**Ceramides, hexosylceramides and cholesteryl esters in post-mortem human frontal cortex of older men without dementia**

Post-mortem frontal cortex from older men without dementia was briefly digested with collagenase, and the low-speed tissue pellet was taken for lipid analysis. Lipids were measured by direct-infusion high-resolution mass spectrometry in positive mode without derivatization, which here captures ceramides, hexosylceramides and cholesteryl esters.

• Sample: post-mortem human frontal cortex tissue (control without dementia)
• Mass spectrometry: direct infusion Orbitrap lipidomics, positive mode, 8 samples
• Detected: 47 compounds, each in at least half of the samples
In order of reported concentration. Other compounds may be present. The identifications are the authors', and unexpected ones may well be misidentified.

• HexCer 42:2;O2
• HexCer 38:2;O2
• Cer 36:1;O2
• HexCer 44:2;O2
• HexCer 42:1;O2
• Cer 42:2;O2
• HexCer 36:1;O2
• Cer 36:2;O2
• HexCer 42:3;O2
• Cer 38:1;O2
• HexCer 35:2;O2
• HexCer 43:1;O2
• HexCer 41:1;O2
• HexCer 44:3;O2
• HexCer 41:2;O2
• HexCer 40:1;O2
• Hex2Cer 42:2;O2
• Cer 32:0;O2
• Cer 34:1;O2
• Cer 34:0;O2
• HexCer 33:1;O2
• HexCer 40:2;O2
• CE 18:2
• HexCer 38:1;O2
• CE 20:4
• Hex2Cer 28:0;O2
• CE 18:1
• HexCer 36:2;O2
• Cer 38:2;O2
• HexCer 44:1;O2
• Cer 36:0;O2
• Cer 18:1;O2/24:0
• Cer 40:1;O2
• Cer 42:3;O2
• Cer 44:2;O2
• Hex2Cer 43:0;O2
• Hex2Cer 36:1;O2
• Cer 41:1;O2
• Cer 41:2;O2
• Cer 24:0;O2
• Cer 40:2;O2
• CE 16:1
• Hex2Cer 44:2;O2	detected in 6 of 8
• CE 16:0
• Cer 30:1;O2
• CE 22:6
• Cer 37:1;O2

Very-long-chain hexosylceramides such as HexCer 42:2;O2 and HexCer 44:2;O2 lead the list, as expected for tissue rich in myelin galactosylceramide. Cholesteryl esters are minor. Species are assigned at sum-composition level, so isomers are not resolved.